Proteome of small extracellular vesicles released by mouse B16-F1 melanoma cells [1-363 of 1453]

Small extracellular vesicles, which include exosomes, were isolated from the culture medium of B16-F1 mouse melanoma cells and their proteins were quantified by label-free mass spectrometry. B16-F1 is a low-metastatic line of the B16 melanoma family. The study asks how vesicles shed by melanoma cells prepare lymph nodes for metastasis, with a focus on the nerve growth factor receptor NGFR.

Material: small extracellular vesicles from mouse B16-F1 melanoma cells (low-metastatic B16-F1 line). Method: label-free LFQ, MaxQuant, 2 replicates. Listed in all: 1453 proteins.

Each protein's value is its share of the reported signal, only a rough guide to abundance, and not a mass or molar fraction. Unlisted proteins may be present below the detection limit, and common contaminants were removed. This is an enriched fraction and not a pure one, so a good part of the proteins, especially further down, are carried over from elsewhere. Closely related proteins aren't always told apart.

gene	amount (%)
Hspa8	8.5
Tyrp1	6.7
Igsf8	5.3
Sdcbp	5.1
Pdcd6ip	3.2
Dct	2
Mlana	1.8
Actg1	1.8
Apoe	1.6
Uba52/Rps27a/Ubb/…	1.6
Atp1a1	1.3
Tuba1b	1.1
Ptprs	1.1
Gpnmb	1
Slc3a2	1
P10404	1
Rab7a	0.94
Mfge8	0.92
Cd63	0.91
Tmem176b	0.8
Gapdh	0.77
Tubb4b	0.74
Plxnb2	0.72
Cd81	0.66
Syt4	0.62
Eef1a1	0.61
H4c1	0.57
Ppia	0.55
Pmel	0.53
Tfrc	0.53
Gnb2	0.52
Itgb1	0.52
Gnai2	0.49
Tmem59	0.48
Tln1	0.48
Cltc	0.46
Pkm	0.45
Eno1	0.44
Ca14	0.43
Dnaja1	0.42
Hspg2	0.41
Ahcy	0.39
Slc12a7	0.39
Bace2	0.38
Hsp90ab1	0.35
Slc38a2	0.34
Ifitm3	0.33
Sirpa	0.33
Plxna1	0.33
Tspan4	0.33
Dnaja2	0.32
Itga4	0.31
Itm2c	0.28
Adgrg1	0.28
Vamp8	0.28
Laptm4a	0.28
Ubl3	0.28
Atp7a	0.27
Flna	0.27
Atp1b3	0.26
Slc7a1	0.26
Rab14	0.26
Mcam	0.26
Ndfip1	0.26
Lamp1	0.25
Mpzl1	0.24
Gnb1	0.24
Sh3gl1	0.24
Cd44	0.24
Fn1	0.23
Sqstm1	0.22
H3c2/H3-3a/H3c1/…	0.22
Actc1/Acta1	0.22
Met	0.21
Pgk1	0.21
Plxnd1	0.21
Eng	0.21
Myh9	0.2
Tuba4a	0.2
Ddr2	0.2
Dag1	0.19
Lgals3bp	0.19
Slc45a2	0.19
Ywhae	0.19
Rab38	0.19
Chmp4b	0.19
Cfl1	0.18
Hist1h2bp/H2bc12/H2bc4/…	0.18
Ttyh2	0.18
Naglu	0.18
Steap3	0.18
Slc6a6	0.18
Atp6v1b2	0.18
Vps28	0.17
Dync1h1	0.17
Ldlr	0.17
Pfn1	0.17
Stx7	0.17
Kirrel1	0.16
Tspan10	0.16
Tyr	0.16
Dip2b	0.16
Rap2b	0.15
Pip4p2	0.15
Atp6v0d1	0.15
Ncstn	0.15
Ctsd	0.15
Tubb5	0.15
H1-3/H1-2	0.15
Tsg101	0.15
Cep55	0.15
Nuak2	0.15
Sema4d	0.15
Wwp2	0.14
Wdr1	0.14
Fat1	0.14
Tmem106b	0.14
Itm2b	0.14
Bmpr2	0.13
Lamp2	0.13
Serinc1	0.13
Stub1	0.13
Adam10	0.13
Msn	0.13
Mmp14	0.13
Hsp90aa1	0.13
Atp6v1a	0.13
Pianp	0.12
Gnas	0.12
Epha3	0.12
Hspa1a/Hspa1b	0.12
Daam1	0.12
Edil3	0.12
Kif23	0.12
Slc4a2	0.12
Slc24a5	0.12
H2ac12/H2aj/H2ac20/…	0.12
Vamp7	0.12
Prdx1	0.11
Cd2ap	0.11
Aldoa	0.11
Pdcd6	0.11
Npc1	0.11
Sort1	0.11
Flot1	0.11
Atp6v0a1	0.11
Flot2	0.11
Scamp1	0.11
Tpi1	0.1
Rab5c	0.1
Vps37b	0.1
Angptl2	0.1
Stx12	0.1
Tom1	0.1
Lrp1	0.1
Cd151	0.1
Il10rb	0.098
Itch	0.098
Arf1/Arf3	0.098
Rpl4	0.098
Scarb1	0.097
Pabpc1	0.096
Slc1a5	0.096
Jak1	0.095
Hvcn1	0.092
Ywhaz	0.092
Igf2r	0.091
Adgrl2	0.09
Ptpra	0.089
Lmbrd1	0.088
Rac1/Rac3/Rac2	0.086
Rap1b	0.085
Thbs1	0.084
Myadm	0.083
Kct2	0.083
Eef2	0.083
Ehd1	0.083
Nrp2	0.083
Gjc1	0.081
Hspa5	0.08
Il6st	0.08
Slc7a5	0.079
Slc16a1	0.078
Mvb12b	0.077
Gstp1	0.077
Ifitm2	0.077
Bsg	0.076
Igsf3	0.074
Rnf130	0.074
Mvp	0.073
Rab1a	0.073
Plekhb2	0.073
Rps8	0.071
Ndfip2	0.071
Rnf149	0.07
Mgrn1	0.069
Hgsnat	0.069
Ndrg1	0.068
Tollip	0.067
Gpm6a	0.066
Pi4k2b	0.065
St13	0.065
Mfap3	0.065
Ftl1	0.065
Nedd4l	0.063
Gja1	0.063
Tcirg1	0.063
Rab11b/Rab11a	0.063
Ptprj	0.063
Map4k4	0.063
Rhob	0.062
Sgce	0.062
Rell1	0.062
Gdi2	0.062
Arl8b	0.061
Gnai3	0.061
Vps4b	0.06
Itga6	0.06
Ywhab	0.059
Slc4a7	0.059
Vps35	0.059
Bst2	0.058
Ddr1	0.058
Tax1bp1	0.057
Rpl7	0.057
Atp5f1b	0.057
Iap	0.056
Rpl3	0.056
Snap23	0.055
Gng12	0.055
Fkbp1a	0.054
Hsp90b1	0.054
Hspd1	0.053
Gnaq	0.053
Racgap1	0.053
Psap	0.053
Blvrb	0.052
Comp	0.052
Col6a1	0.052
Pcbp1	0.052
Tm9sf2	0.052
Ilk	0.052
Cct2	0.051
Akr1a1	0.051
Pi4k2a	0.05
Pcdhgb6	0.05
Aco1	0.049
Pygl	0.049
Tspan9	0.049
Cdc42	0.049
Rhou	0.049
Tspan6	0.048
Stom	0.048
Vps37c	0.048
Ralb	0.048
Snx3	0.047
Notch2	0.047
Pld3	0.047
Golga7	0.047
Uba1	0.046
Pgam1	0.046
Ass1	0.046
H1-4/H1-1	0.046
Tspan14	0.046
Sppl2b	0.045
Fasn	0.045
Gna11	0.045
Zdhhc20	0.045
Adam9	0.045
Calr	0.045
Cmip	0.045
Neo1	0.045
Slc2a1	0.044
Tgfbr2	0.044
Ptpn11	0.044
Rps4x	0.044
Mvb12a	0.044
Anxa2	0.044
Ctnnb1	0.044
Napa	0.043
Vamp3	0.043
Glmp	0.043
Gaa	0.043
Rpl17	0.043
Ist1	0.042
Arhgdia	0.042
Fv4	0.042
Tmem51	0.042
Slc38a1	0.042
Tmem176a	0.042
Ugcg	0.042
Asah1	0.041
Gjb2	0.041
Anxa5	0.041
Ca6	0.041
Npdc1	0.041
Atp2b1	0.041
Vim	0.04
Atrn	0.04
Ywhaq	0.04
M6pr	0.04
Atp11a	0.039
Fth1	0.039
Rps6	0.039
Rab2a/Rab2b	0.038
Gpr137b	0.038
Csnk1g3	0.038
Rpn1	0.038
Dbi	0.038
Wbp2	0.037
Pkp4	0.037
Grb2	0.037
Banf1	0.037
Aplp2	0.037
Rpl7a	0.037
Atic	0.037
Rpl6	0.036
Ogn	0.036
Rhoa	0.036
Unc5c	0.035
Tpp1	0.035
Usp8	0.035
Atp6v0c	0.035
Rab6a	0.034
Mov10	0.034
Bag5	0.034
Wdfy1	0.034
Atp13a3	0.034
Vti1b	0.034
Dip2c	0.034
Ppp2r1a	0.034
Ldha	0.034
Ywhag	0.034
Emb	0.034
Nme2	0.034
Tjp2	0.034
Scarb2	0.033
Ptprm	0.033
Rab10	0.033
Nedd4	0.033
Tm7sf3	0.033
P2rx4	0.033
Cct5	0.033
Myo1c	0.033
Tgfbr1	0.032
Gabarapl1	0.032
Fam174b	0.032
Dpysl2	0.032
Dnajc5	0.032
Ifnar1	0.032
Pdia3	0.032
Ttn	0.032
Slc7a11	0.032
Dnajc7	0.032
Eif4a1	0.031
Atp6v1e1	0.031
Acly	0.031
Myl6	0.031
Vat1	0.031
Cct3	0.031
Myof	0.031
Ywhah	0.031
Vta1	0.031

Typical exosome machinery ranks high, including syntenin-1 (Sdcbp), ALIX (Pdcd6ip), Igsf8 and the tetraspanins CD63 and CD81, alongside the pigment-cell proteins Tyrp1, Dct, Melan-A and PMEL. An envelope protein of murine leukemia virus also ranks high. It comes from endogenous retroviruses carried by B16 cells, and retrovirus-like particles may be co-isolated with the vesicles.